**Proteome of unstimulated immortalized mouse bone marrow-derived macrophages (1 to 332 of 2993)**

Immortalized bone marrow-derived macrophages from mouse were grown in medium containing L929-conditioned supernatant, a source of the macrophage growth factor M-CSF. These cells served as the untreated reference in a study of how the plant polyphenol norbergenin affects the response to bacterial lipopolysaccharide (LPS). Whole-cell lysates were digested and measured by label-free shotgun proteomics.

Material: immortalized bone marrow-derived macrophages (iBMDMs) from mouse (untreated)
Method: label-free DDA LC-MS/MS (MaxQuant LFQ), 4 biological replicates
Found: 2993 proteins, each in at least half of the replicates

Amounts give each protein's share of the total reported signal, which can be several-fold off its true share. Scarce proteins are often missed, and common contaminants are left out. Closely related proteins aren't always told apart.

rank	gene	amount (ppm)
1	H2bc7/H2bc12/Hist1h2bp/…	46000
2	Actb	37000
3	Hist2h2aa1	34000
4	H3c2	30000
5	Pkm	18000
6	Aldoa	15000
7	H4c1	15000
8	Lgals3	14000
9	Vim	13000
10	Gapdh	12000
11	Ppia	11000
12	Eef1a1	11000
13	H1-3	10000
14	Prdx1	9100
15	Pgk1	8500
16	Prdx4	8500
17	Pfn1	7200
18	Eno1	6800
19	Cstb	6500
20	H1-4	6300
21	Fabp5	6200
22	Cfl1	6100
23	S100a4	5800
24	Pgam1	5800
25	Anxa2	5400
26	Capg	4800
27	Rpl26	4800
28	Prdx5	4800
29	Fth1	4700
30	H2ac25	4600
31	Lcp1	4600
32	Ctsz	4600
33	Tpi1	4400
34	Gpnmb	4400
35	Grn	4200
36	Ctsd	4200
37	Ptma	4100
38	Rps20	4100
39	Hspa8	4000
40	Rplp1	4000
41	Rpl19	4000
42	Ctsb	3900
43	Tubb4b	3800
44	Ran	3800
45	Tagln2	3600
46	Rps11	3500
47	Rpl29	3500
48	Sh3bgrl3	3400
49	Lgals1	3300
50	Hnrnpa2b1	3200
51	Rpl32	3200
52	Tmsb10	3200
53	Hspd1	3200
54	Rps6	3200
55	Coro1a	3100
56	Hspe1	3100
57	Hnrnpa1	3100
58	Hspa5	3000
59	Rps18	3000
60	Tmsb4x	3000
61	Rpl11	3000
62	Arhgdia	2900
63	Rps3a	2800
64	Nme2	2800
65	Hspa9	2800
66	Gpi	2700
67	Tpm3-rs7	2700
68	Mif	2600
69	Arpc5	2600
70	Atp5f1a	2600
71	Rpl22	2600
72	Afdn	2500
73	Pdia3	2500
74	Vdac2	2500
75	Rps19	2500
76	Ywhag	2500
77	Rpl7a	2500
78	H1-5	2400
79	Msn	2300
80	Mdh2	2300
81	Rpl8	2300
82	Rpl14	2200
83	Calr	2200
84	Hint1	2200
85	Rpl7	2200
86	Anxa1	2200
87	Ncl	2200
88	Actr3	2200
89	Tkt	2200
90	Eef2	2100
91	Rpl13	2100
92	H2az2/H2az1	2100
93	Rps25	2000
94	Rps29	2000
95	Rpl27a	2000
96	Myl6	2000
97	Rps27a/Ubb/Ubc	2000
98	Rps2	2000
99	Rpl4	1900
100	Cd68	1900
101	Rpl6	1900
102	Clic1	1900
103	Rps7	1900
104	Erh	1900
105	Hnrnpk	1800
106	Rps8	1800
107	Hnrnpu	1800
108	Rpl35	1800
109	Hsp90b1	1800
110	Tubb5	1800
111	Rpl13a	1800
112	Ctsa	1800
113	Rpl12	1800
114	Dpysl2	1700
115	Rpl24	1700
116	Atp5f1b	1700
117	Rps4x	1700
118	Eif5a/Eif5a2	1700
119	Bag1	1700
120	Hsp90ab1	1600
121	H1-2	1600
122	Cndp2	1600
123	Rps12	1600
124	Rps23	1600
125	Rps14	1600
126	Rpl18a	1600
127	Akr1a1	1600
128	Arg1	1600
129	Npm1	1600
130	Rpl3	1500
131	Rpl38	1500
132	Dbi	1500
133	Ftl1	1500
134	Eef1d	1500
135	Rpl35a	1400
136	Cap1	1400
137	Rpl28	1400
138	Ywhah	1400
139	Blvrb	1400
140	Rpl23	1400
141	Ldha	1400
142	Rps16	1400
143	Hnrnpa3	1400
144	Vdac1	1400
145	Atp6v1e1	1400
146	Stmn1	1400
147	Vcp	1400
148	Rpl17	1300
149	Lmnb2	1300
150	Fkbp1a	1300
151	Actr2	1300
152	Glrx	1300
153	Lmna	1300
154	Ahnak	1300
155	Rps21	1200
156	Sod1	1200
157	Taldo1	1200
158	Efhd2	1200
159	Tuba1b	1200
160	Prdx6	1200
161	Psap	1200
162	Rpl30	1200
163	Esd	1200
164	Atox1	1200
165	Myh9	1200
166	Park7	1200
167	Rpl23a	1200
168	Tpd52	1200
169	Ywhae	1100
170	Rpsa	1100
171	Rps17	1100
172	Hmgb1	1100
173	Rpl10/Rpl10l	1100
174	Prdx2	1100
175	Idh1	1100
176	Flna	1100
177	P4hb	1100
178	Coro1c	1100
179	Srsf3	1100
180	Rpl37a	1100
181	Atp6v1g1	1100
182	Txn	1100
183	Eef1b	1100
184	Aprt	1100
185	Rpl18	1000
186	Atp5po	1000
187	Vat1	1000
188	Actg1	1000
189	Arhgdib	1000
190	Hnrnpd	1000
191	Slc25a5	1000
192	Pdia6	990
193	Ctss	990
194	Cse1l	990
195	Rpl31	980
196	Arpc1b	950
197	Actc1/Acta1/Actg2/…	940
198	Dab2	930
199	Pgd	930
200	H1-1	920
201	Glud1	920
202	Mdh1	920
203	Rps15a	920
204	Ybx1	920
205	Tln1	910
206	Pa2g4	900
207	Eif3i	900
208	Eif4a1	890
209	Pgls	880
210	Rpl34	880
211	Rap1b	880
212	Ywhaz	860
213	Lgals3bp	860
214	Pabpc1	850
215	Rps5	850
216	Rpl36a	840
217	Atp5me	830
218	Snx2	830
219	Rps3	820
220	Sod2	820
221	Fabp4	810
222	Rps26	810
223	Txnl1	810
224	Anxa4	810
225	Wdr1	800
226	Ostf1	800
227	Ckb	800
228	Atp5pd	790
229	Cox5a	780
230	Ptges3	780
231	Hnrnpc	770
232	St13	760
233	Hnrnpm	750
234	Snx5	750
235	Galnt2	740
236	Rps15	740
237	Atp5f1e	740
238	Rbm6	720
239	Rps28	720
240	Rab5c	720
241	Rps10	720
242	Pdia4	710
243	Sh3bgrl	700
244	Psme1	700
245	Lasp1	700
246	Rpl27	690
247	Cox6c	690
248	Cnbp	690
249	Ptpn6	680
250	Phgdh	680
251	Etfa	680
252	Stip1	670
253	Rad23a	670
254	Arpc4	660
255	Rps27l/Rps27	660
256	Rpl21	660
257	Naca	650
258	Acaa1a/Acaa1b	650
259	Dpy30	650
260	Rps13	640
261	Gsn	630
262	Clta	630
263	Hcls1	630
264	Ube2v1	620
265	Macroh2a1	620
266	Pcna	610
267	Gns	600
268	Ddx5	600
269	Srsf7	600
270	Aco2	600
271	Ube2l3	600
272	Rbmxl1/Rbmx	600
273	Iqgap1	590
274	Tpm3	590
275	Hnrnpab	590
276	Anxa3	590
277	Rpl36	590
278	Psma1	590
279	Aldh2	580
280	Erp29	570
281	Capza1	570
282	Anxa5	560
283	Tpm4	560
284	Txndc17	560
285	Ctsl	550
286	Set	550
287	Cox6b1	550
288	Cisd3	540
289	Rhog	540
290	Cct6a	540
291	Rac2	540
292	Rbm3	540
293	Dld	540
294	Pcbp1	530
295	Hnrnpf	530
296	Rpl9	520
297	Lrrc59	520
298	Rpl15	520
299	Hmgb2	520
300	Ehd1	510
301	Syncrip	510
302	Rnh1	510
303	Rpl10a	510
304	Eif1	500
305	Impdh2	500
306	Sfpq	500
307	Jpt1	500
308	Mtpn	500
309	Alyref/Alyref2	490
310	Cct2	490
311	Ddx46	490
312	Cdv3	490
313	Elavl1	490
314	Ranbp1	490
315	Atp6v1b2	490
316	Tbca	480
317	Dstn	480
318	Atp5mf	480
319	Ppib	480
320	H1-0	480
321	Bcl7b	480
322	Nme1	480
323	Nap1l1	480
324	Cct8	470
325	Atic	470
326	Gdi2	460
327	Cd44	460
328	Cacybp	460
329	Nutf2	450
330	Serbp1	450
331	Hnrnpl	450
332	Pls3	450

Histones, cytoplasmic actin and glycolytic enzymes such as pyruvate kinase, aldolase and GAPDH head the list, as expected for cultured cells. Typical macrophage proteins also rank high, including galectin-3, macrophage-capping protein, plastin-2, Gpnmb, progranulin and cathepsins B, D and Z, and integrin alpha-M (CD11b) is detected further down.